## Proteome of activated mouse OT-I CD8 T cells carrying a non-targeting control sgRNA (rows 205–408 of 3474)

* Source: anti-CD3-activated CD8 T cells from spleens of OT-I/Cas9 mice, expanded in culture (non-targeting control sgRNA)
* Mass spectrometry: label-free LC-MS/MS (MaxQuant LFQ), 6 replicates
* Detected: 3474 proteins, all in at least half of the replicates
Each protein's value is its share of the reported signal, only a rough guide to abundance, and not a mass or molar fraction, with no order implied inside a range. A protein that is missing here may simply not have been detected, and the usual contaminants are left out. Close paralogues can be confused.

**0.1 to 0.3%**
* T-complex protein 1 subunit beta (Cct2)

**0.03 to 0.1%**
* Costars family protein ABRACL (Abracl)
* Short-chain specific acyl-CoA dehydrogenase, mitochondrial (Acads)
* Alpha-actinin-4 (Actn4)
* Actin-related protein 3 (Actr3)
* Disintegrin and metalloproteinase domain-containing protein 10 (Adam10)
* ATPase family gene 2 protein homolog A (Afg2a)
* Apoptosis-inducing factor 1, mitochondrial (Aifm1)
* Aminoacyl tRNA synthase complex-interacting multifunctional protein 2 (Aimp2)
* Acidic leucine-rich nuclear phosphoprotein 32 family member B (Anp32b)
* Actin-related protein 2/3 complex subunit 1B (Arpc1b)
* Actin-related protein 2/3 complex subunit 3 (Arpc3)
* Actin-related protein 2/3 complex subunit 4 (Arpc4)
* Actin-related protein 2/3 complex subunit 5 (Arpc5)
* ATP synthase F(1) complex subunit gamma, mitochondrial (Atp5f1c)
* ATP synthase F(1) complex subunit delta, mitochondrial (Atp5f1d)
* ATP synthase F(0) complex subunit e, mitochondrial (Atp5me)
* ATP synthase peripheral stalk subunit d, mitochondrial (Atp5pd)
* ATP synthase peripheral stalk subunit OSCP, mitochondrial (Atp5po)
* Beta-2-microglobulin (B2m)
* Barrier-to-autointegration factor (Banf1)
* Complement component 1 Q subcomponent-binding protein, mitochondrial (C1qbp)
* Calcyclin-binding protein (Cacybp)
* Calnexin (Canx)
* Adenylyl cyclase-associated protein 1 (Cap1)
* Macrophage-capping protein (Capg)
* F-actin-capping protein subunit alpha-1 (Capza1)
* F-actin-capping protein subunit alpha-2 (Capza2)
* F-actin-capping protein subunit beta (Capzb)
* Caspase-3 (Casp3)
* Chromobox protein homolog 3 (Cbx3)
* T-complex protein 1 subunit delta (Cct4)
* T-complex protein 1 subunit epsilon (Cct5)
* T-complex protein 1 subunit zeta (Cct6a)
* T-complex protein 1 subunit eta (Cct7)
* T-complex protein 1 subunit theta (Cct8)
* Protein CDV3 (Cdv3)
* CUGBP Elav-like family member 2 (Celf2)
* Cholesin (Chlsn)
* Chloride intracellular channel protein 1 (Clic1)
* Clathrin light chain A (Clta)
* Clathrin heavy chain 1 (Cltc)
* Cytosolic non-specific dipeptidase (Cndp2)
* Cytochrome c oxidase subunit 5A, mitochondrial (Cox5a)
* Cysteine-rich protein 1 (Crip1)
* Crooked neck-like protein 1 (Crnkl1)
* Cysteine and glycine-rich protein 1 (Csrp1)
* Cytochrome b5 (Cyb5a)
* Cytochrome b5 type B (Cyb5b)
* Acyl-CoA-binding protein (Dbi)
* Spliceosome RNA helicase Ddx39b (Ddx39b)
* ATP-dependent RNA helicase DDX3X (Ddx3x/D1Pas1)
* Dihydrolipoyl dehydrogenase, mitochondrial (Dld)
* DnaJ homolog subfamily A member 1 (Dnaja1)
* Dihydropyrimidinase-related protein 2 (Dpysl2)
* Elongation factor 1-beta (Eef1b)
* Elongation factor 1-gamma (Eef1g)
* Eukaryotic translation initiation factor 2 subunit 1 (Eif2s1)
* Eukaryotic translation initiation factor 2 subunit 2 (Eif2s2)
* Eukaryotic translation initiation factor 2 subunit 3, X-linked (Eif2s3x/Eif2s3y)
* Eukaryotic translation initiation factor 3 subunit C (Eif3c)
* Eukaryotic translation initiation factor 3 subunit I (Eif3i)
* Eukaryotic translation initiation factor 5B (Eif5b)
* ELAV-like protein 1 (Elavl1)
* Enhancer of rudimentary homolog (Erh)
* ERO1-like protein alpha (Ero1a)
* Ezrin (Ezr)
* Fatty acid synthase (Fasn)
* rRNA 2'-O-methyltransferase fibrillarin (Fbl)
* Fumarate hydratase, mitochondrial (Fh)
* Peptidyl-prolyl cis-trans isomerase FKBP1A (Fkbp1a)
* Peptidyl-prolyl cis-trans isomerase FKBP4 (Fkbp4)
* Far upstream element-binding protein 1 (Fubp1)
* GTPase IMAP family member 4 (Gimap4)
* Glia maturation factor beta (Gmfb)
* Guanine nucleotide-binding protein G(I)/G(S)/G(T) subunit beta-2 (Gnb2)
* GRIP1-associated protein 1 (Gripap1)
* Glutathione S-transferase omega-1 (Gsto1)
* Granzyme C (Gzmc)
* Histone H1.1 (H1-1)
* H-2 class I histocompatibility antigen, D-B alpha chain (H2-D1/H2-L)
* H-2 class I histocompatibility antigen, K-B alpha chain (H2-K1)
* H-2 class I histocompatibility antigen, Q7 alpha chain (H2-Q7/H2-Q9)
* Hematopoietic lineage cell-specific protein (Hcls1)
* Non-histone chromosomal protein HMG-17 (Hmgn2)
* Heterogeneous nuclear ribonucleoprotein A0 (Hnrnpa0)
* Heterogeneous nuclear ribonucleoprotein H (Hnrnph1)
* Heterogeneous nuclear ribonucleoprotein L (Hnrnpl)
* Heat shock 70 kDa protein 4 (Hspa4)
* Stress-70 protein, mitochondrial (Hspa9)
* Heat shock protein 105 kDa (Hsph1)
* Inosine-5'-monophosphate dehydrogenase 2 (Impdh2)
* Far upstream element-binding protein 2 (Khsrp)
* Importin subunit beta-1 (Kpnb1)
* Kinectin (Ktn1)
* Galectin-3 (Lgals3)
* Prelamin-A/C (Lmna)
* Lamin-B1 (Lmnb1)
* Leucine-rich repeat-containing protein 59 (Lrrc59)
* Lymphocyte-specific protein 1 (Lsp1)
* Microtubule-associated protein 4 (Map4)
* Malate dehydrogenase, cytoplasmic (Mdh1)
* Myb-binding protein 1A (Mybbp1a)
* Myosin regulatory light chain 12B (Myl12b/Myl9)
* Unconventional myosin-Ig (Myo1g)
* Nascent polypeptide-associated complex subunit alpha (Naca)
* Nucleosome assembly protein 1-like 1 (Nap1l1)
* Nucleosome assembly protein 1-like 4 (Nap1l4)
* Normal mucosa of esophagus-specific gene 1 protein (Nmes1)
* Non-POU domain-containing octamer-binding protein (Nono)
* Nucleolar protein 56 (Nop56)
* Polyadenylate-binding protein 1 (Pabpc1)
* Poly(rC)-binding protein 2 (Pcbp2)
* Proliferating cell nuclear antigen (Pcna)
* Protein disulfide-isomerase A4 (Pdia4)
* ATP-dependent 6-phosphofructokinase, platelet type (Pfkp)
* Prohibitin 1 (Phb1)
* D-3-phosphoglycerate dehydrogenase (Phgdh)
* Peptidyl-prolyl cis-trans isomerase B (Ppib)
* Peptidyl-prolyl cis-trans isomerase D (Ppid)
* Serine/threonine-protein phosphatase 2A 65 kDa regulatory subunit A alpha isoform (Ppp2r1a)
* Thioredoxin-dependent peroxide reductase, mitochondrial (Prdx3)
* Peroxiredoxin-4 (Prdx4)
* Perforin-1 (Prf1)
* Glucosidase 2 subunit beta (Prkcsh)
* Phosphoserine aminotransferase (Psat1)
* Proteasome subunit alpha type-2 (Psma2)
* Proteasome subunit alpha type-4 (Psma4)
* Proteasome subunit alpha type-5 (Psma5)
* Proteasome subunit alpha type-6 (Psma6)
* Proteasome subunit alpha type-7 (Psma7)
* 26S proteasome non-ATPase regulatory subunit 2 (Psmd2)
* Proteasome activator complex subunit 1 (Psme1)
* Phosphoserine phosphatase (Psph)
* Receptor-type tyrosine-protein phosphatase C (Ptprc)
* Small ribosomal subunit protein RACK1 (Rack1)
* Ran-specific GTPase-activating protein (Ranbp1)
* Ras-related protein Rap-1b (Rap1b)
* Histone-binding protein RBBP4 (Rbbp4)
* RNA-binding protein 25 (Rbm25)
* RNA-binding protein 8A (Rbm8a)
* RNA binding motif protein, X-linked-like-1 (Rbmxl1)
* Radixin (Rdx)
* Transforming protein RhoA (Rhoa)
* Ribosomal protein eL22-like 1 (Rpl22l1)
* Large ribosomal subunit protein eL36 (Rpl36)
* Large ribosomal subunit protein eL43 (Rpl37a)
* Large ribosomal subunit protein eL38 (Rpl38)
* Large ribosomal subunit protein eL39 (Rpl39)
* Dolichyl-diphosphooligosaccharide--protein glycosyltransferase subunit 1 (Rpn1)
* Small ribosomal subunit protein eS12 (Rps12)
* Small ribosomal subunit protein eS21 (Rps21)
* Small ribosomal subunit protein eS24 (Rps24)
* Ribosomal L1 domain-containing protein 1 (Rsl1d1)
* Protein S100-A11 (S100a11)
* Protein S100-A4 (S100a4)
* Deoxynucleoside triphosphate triphosphohydrolase SAMHD1 (Samhd1)
* Succinate dehydrogenase [ubiquinone] flavoprotein subunit, mitochondrial (Sdha)
* Protein transport protein Sec61 subunit beta (Sec61b)
* Septin-11 (Septin11)
* Septin-9 (Septin9)
* Serine hydroxymethyltransferase, mitochondrial (Shmt2)
* Solute carrier family 25 member 3 (Slc25a3)
* Amino acid transporter heavy chain SLC3A2 (Slc3a2)
* Staphylococcal nuclease domain-containing protein 1 (Snd1)
* Small nuclear ribonucleoprotein-associated protein B (Snrpb/Snrpn)
* Small nuclear ribonucleoprotein Sm D1 (Snrpd1)
* Small nuclear ribonucleoprotein Sm D3 (Snrpd3)
* Small nuclear ribonucleoprotein G (Snrpg)
* NHP2-like protein 1 (Snu13)
* Serine/arginine-rich splicing factor 1 (Srsf1)
* Serine/arginine-rich splicing factor 2 (Srsf2)
* Serine/arginine-rich splicing factor 6 (Srsf6)
* Lupus La protein homolog (Ssb)
* Stress-induced-phosphoprotein 1 (Stip1)
* Stathmin (Stmn1)
* Succinate--CoA ligase [GDP-forming] subunit beta, mitochondrial (Suclg2)
* Small ubiquitin-related modifier 2 (Sumo2)
* Heterogeneous nuclear ribonucleoprotein Q (Syncrip)
* Antigen peptide transporter 2 (Tap2)
* TAR DNA-binding protein 43 (Tardbp)
* Testin (Tes)
* Protein THEMIS (Themis)
* Talin-1 (Tln1)
* Transmembrane 9 superfamily member 4 (Tm9sf4)
* Lamina-associated polypeptide 2, isoforms alpha/zeta (Tmpo)
* Transmembrane protease serine 13 (Tmprss13)
* Transcription termination factor 2 (Ttf2)
* Elongation factor Tu, mitochondrial (Tufm)
* Thioredoxin-like protein 1 (Txnl1)
* Ubiquitin-like modifier-activating enzyme 1 (Uba1)
* Ubiquitin-associated protein 2 (Ubap2)
* Ubiquitin-conjugating enzyme E2 L3 (Ube2l3)
* Ubiquitin-conjugating enzyme E2 N (Ube2n)
* Ubiquitin-conjugating enzyme E2 variant 1 (Ube2v1)
* Nucleolar transcription factor 1 (Ubtf)
* Non-selective voltage-gated ion channel VDAC1 (Vdac1)
* Non-selective voltage-gated ion channel VDAC2 (Vdac2)
* Y-box-binding protein 1 (Ybx1)
* Y-box-binding protein 3 (Ybx3)
* 14-3-3 protein beta/alpha (Ywhab)
* 14-3-3 protein gamma (Ywhag)
* 14-3-3 protein eta (Ywhah)
* 14-3-3 protein theta (Ywhaq)